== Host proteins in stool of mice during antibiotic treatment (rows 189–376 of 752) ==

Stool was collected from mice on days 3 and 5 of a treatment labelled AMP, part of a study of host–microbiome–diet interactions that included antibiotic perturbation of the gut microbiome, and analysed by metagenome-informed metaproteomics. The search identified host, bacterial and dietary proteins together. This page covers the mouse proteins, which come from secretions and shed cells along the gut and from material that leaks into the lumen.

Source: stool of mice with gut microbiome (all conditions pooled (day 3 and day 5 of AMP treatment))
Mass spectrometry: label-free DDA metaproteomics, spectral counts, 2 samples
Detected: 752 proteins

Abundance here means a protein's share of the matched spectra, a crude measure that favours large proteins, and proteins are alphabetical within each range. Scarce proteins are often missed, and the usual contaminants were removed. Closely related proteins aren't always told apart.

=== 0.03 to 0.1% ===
Abcg2, Broad substrate specificity ATP-binding cassette transporter ABCG2
Acaa2, 3-ketoacyl-CoA thiolase, mitochondrial
Acadl, Long-chain specific acyl-CoA dehydrogenase, mitochondrial
Acadm, Medium-chain specific acyl-CoA dehydrogenase, mitochondrial
Acadvl, Very long-chain specific acyl-CoA dehydrogenase, mitochondrial
Acat1, Acetyl-CoA acetyltransferase, mitochondrial
Actr3, Actin-related protein 3
Adgrg7, Adhesion G-protein coupled receptor G7
Afm, Afamin
Agr2, Anterior gradient protein 2 homolog
Ahcy, Adenosylhomocysteinase
Akp3, Alkaline phosphatase
Aldh1a1, Aldehyde dehydrogenase 1A1
Aldh1b1, Aldehyde dehydrogenase X, mitochondrial
Aldoa, Fructose-bisphosphate aldolase A
Ambp, Protein AMBP
Anxa10, Annexin A10
Apod, Apolipoprotein D
Apoe, Apolipoprotein E
ARF1, ADP-ribosylation factor 1 from Homo sapiens
Arhgdia, Rho GDP-dissociation inhibitor 1
Asah1, Acid ceramidase
Azgp1, Zinc-alpha-2-glycoprotein
Blmh, Bleomycin hydrolase
C7, Complement component C7
C8a, Complement component C8 alpha chain
Ca1, Carbonic anhydrase 1
Ca4, Carbonic anhydrase 4
Cap1, Adenylyl cyclase-associated protein 1
Cd177, CD177 antigen
Cd5l, CD5 antigen-like
Cd82, CD82 antigen
CDC42, Cell division control protein 42 homolog from Homo sapiens
Ces1f, Carboxylesterase 1F
Cfi, Complement factor I
Chia, Acidic mammalian chitinase
Clca3b, Chloride channel accessory 3B
Cldn3, Claudin-3
Cltc, Clathrin heavy chain 1
Cmpk1, UMP-CMP kinase
Cndp2, Cytosolic non-specific dipeptidase
Cox4i1, Cytochrome c oxidase subunit 4 isoform 1, mitochondrial
Cpa1, Carboxypeptidase A1
Cpa2, Carboxypeptidase A2
Cpne3, Copine-3
Cpox, Oxygen-dependent coproporphyrinogen-III oxidase, mitochondrial
Cs, Citrate synthase, mitochondrial
Cth, Cystathionine gamma-lyase
Ctrl, Chymopasin
Ctsb, Cathepsin B
Ctsc, Dipeptidyl peptidase 1
Cycs, Cytochrome c, somatic
Cyp2c65, unspecific monooxygenase
Defa21, Alpha-defensin 21
Dld, Dihydrolipoyl dehydrogenase, mitochondrial
Dlst, Dihydrolipoyllysine-residue succinyltransferase component of 2-oxoglutarate dehydrogenase complex, mitochondrial
Dnase1, Deoxyribonuclease-1
Dsc2, Desmocollin-2
Dstn, Destrin
EEF1A1, Elongation factor 1-alpha 1 from Homo sapiens
Egfr, Epidermal growth factor receptor
EIF4A1, Eukaryotic initiation factor 4A-I from Homo sapiens
Eno1, Alpha-enolase
Enpp7, Ectonucleotide pyrophosphatase/phosphodiesterase family member 7
Epcam, Epithelial cell adhesion molecule
Eps8l2, Epidermal growth factor receptor kinase substrate 8-like protein 2
Erap1, Endoplasmic reticulum aminopeptidase 1
Erlin2, Erlin-2
Etfa, Electron transfer flavoprotein subunit alpha, mitochondrial
Ethe1, Persulfide dioxygenase ETHE1, mitochondrial
F2, Prothrombin
Fabp6, Gastrotropin
Fahd1, Oxaloacetate tautomerase FAHD1, mitochondrial
Fetub, Fetuin-B
Fth1, Ferritin heavy chain
Gdi2, Rab GDP dissociation inhibitor beta
GFPT1, Glutamine--fructose-6-phosphate aminotransferase [isomerizing] 1 from Homo sapiens
Ggt1, Glutathione hydrolase 1 proenzyme
GNB1, Guanine nucleotide-binding protein G(I)/G(S)/G(T) subunit beta-1 from Homo sapiens
Gns, N-acetylglucosamine-6-sulfatase
Got1, Aspartate aminotransferase, cytoplasmic
Got2, Aspartate aminotransferase, mitochondrial
Gpi, Glucose-6-phosphate isomerase
Gpld1, Phosphatidylinositol-glycan-specific phospholipase D
Gprc5a, Retinoic acid-induced protein 3
Gpx3, Glutathione peroxidase 3
Gsr, Glutathione reductase, mitochondrial
Gstm1, Glutathione S-transferase Mu 1
Gsto1, Glutathione S-transferase omega-1
Gusb, Beta-glucuronidase
H2-Q10, H-2 class I histocompatibility antigen, Q10 alpha chain
H2AC4, Histone H2A type 1-B/E from Homo sapiens
Hadha, Trifunctional enzyme subunit alpha, mitochondrial
Hao2, 2-Hydroxyacid oxidase 2
Hmgcs2, Hydroxymethylglutaryl-CoA synthase, mitochondrial
Hrg, Histidine-rich glycoprotein
Hspa9, Stress-70 protein, mitochondrial
Hspd1, 60 kDa heat shock protein, mitochondrial
Iglv2, LOC207685 protein
Iqgap1, Ras GTPase-activating-like protein IQGAP1
Itga3, Integrin alpha-3
Itgb1, Integrin beta-1
Itih1, Inter-alpha-trypsin inhibitor heavy chain H1
Itih2, Inter-alpha-trypsin inhibitor heavy chain H2
Itih3, Inter-alpha-trypsin inhibitor heavy chain H3
Jchain, Immunoglobulin J chain
Kng1, Kininogen-1
Krt18, Keratin, type I cytoskeletal 18
Lrg1, Leucine-rich HEV glycoprotein
Lta4h, Leukotriene A-4 hydrolase
Lyz2, Lysozyme C-2
Man2b1, Lysosomal alpha-mannosidase
Mmp9, Matrix metalloproteinase-9
Muc17, Mucin 17, cell surface associated
Mup8, Major urinary protein 8
MYL6, Myosin light polypeptide 6 from Homo sapiens
Myo15b, Myosin XVB
Myo1d, Unconventional myosin-Id
Myo7b, Unconventional myosin-VIIb
Ncstn, Nicastrin
Nherf1, Na(+)/H(+) exchange regulatory cofactor NHE-RF1
Npc1l1, NPC1-like intracellular cholesterol transporter 1
Npepps, Puromycin-sensitive aminopeptidase
NPM1, Nucleophosmin from Homo sapiens
Pdcd6ip, Programmed cell death 6-interacting protein
Pfn1, Profilin-1
Pgd, 6-phosphogluconate dehydrogenase, decarboxylating
Pgk1, Phosphoglycerate kinase 1
Pglyrp1, Peptidoglycan recognition protein 1
PHB2, Prohibitin-2 from Homo sapiens
Plbd1, Phospholipase B-like 1
Pls1, Plastin-1
Pnliprp1, Inactive pancreatic lipase-related protein 1
Pnp, Purine nucleoside phosphorylase
Ppia, Peptidyl-prolyl cis-trans isomerase A
PPP1CC, Serine/threonine-protein phosphatase PP1-gamma catalytic subunit from Homo sapiens
Prdx1, Peroxiredoxin-1
Prdx5, Peroxiredoxin-5, mitochondrial
Prom1, Prominin-1
PSMA1, Proteasome subunit alpha type-1 from Homo sapiens
PSMA2, Proteasome subunit alpha type-2 from Homo sapiens
Psma4, Proteasome subunit alpha type-4
PSMA5, Proteasome subunit alpha type-5 from Homo sapiens
Psma6, Proteasome subunit alpha type-6
Psma7, Proteasome subunit alpha type-7
Psmb1, Proteasome subunit beta type-1
PSMB2, Proteasome subunit beta type-2 from Homo sapiens
PSMB3, Proteasome subunit beta type-3 from Homo sapiens
Psmb4, Proteasome subunit beta type-4
Q3U452, ATP synthase subunit alpha
Q91V76, Ester hydrolase C11orf54 homolog
RAB1A/RAB1B, Ras-related protein Rab-1A from Homo sapiens
RHOA, Transforming protein RhoA from Homo sapiens
Rpn1, Dolichyl-diphosphooligosaccharide--protein glycosyltransferase subunit 1
Rps3, Small ribosomal subunit protein uS3
Scin, Scinderin
Sdha, Succinate dehydrogenase [ubiquinone] flavoprotein subunit, mitochondrial
Sdhb, Succinate dehydrogenase [ubiquinone] iron-sulfur subunit, mitochondrial
Serpina10, Protein Z-dependent protease inhibitor
Serpinb3c, Serpin B10
Serpinb6d, OTTMUSG00000000712 protein
Serpinf2, Alpha-2-antiplasmin
Serpini2, Serpin I2
Slc25a3, Solute carrier family 25 member 3
Slc26a3, Chloride anion exchanger
Slc4a1, Band 3 anion transport protein
Smpdl3a, Cyclic GMP-AMP phosphodiesterase SMPDL3A
Sod1, Superoxide dismutase [Cu-Zn]
Sri, Sorcin
St14, Suppressor of tumorigenicity 14 protein homolog
Stom, Stomatin
Suclg2, Succinate--CoA ligase [GDP-forming] subunit beta, mitochondrial
Susd2, Sushi domain-containing protein 2
Tagln2, Transgelin-2
Tmprss15, Enteropeptidase
Tpi1, Triosephosphate isomerase
Treh, Trehalase
Try5, Trypsin-5
TUBA1B, Tubulin alpha-1B chain from Homo sapiens
TUBB4B, Tubulin beta-4B chain from Homo sapiens
Txnrd1, Thioredoxin reductase 1, cytoplasmic
U5LP42, Anti-H5N1 hemagglutinin monoclonal anitbody H5M9 heavy chain
Ugt1a7, UDP-glucuronosyltransferase 1A7
Upp1, Uridine phosphorylase 1
VCP, Transitional endoplasmic reticulum ATPase from Homo sapiens
VDAC3, Non-selective voltage-gated ion channel VDAC3 from Homo sapiens
Vtn, Vitronectin
YWHAE, 14-3-3 protein epsilon from Homo sapiens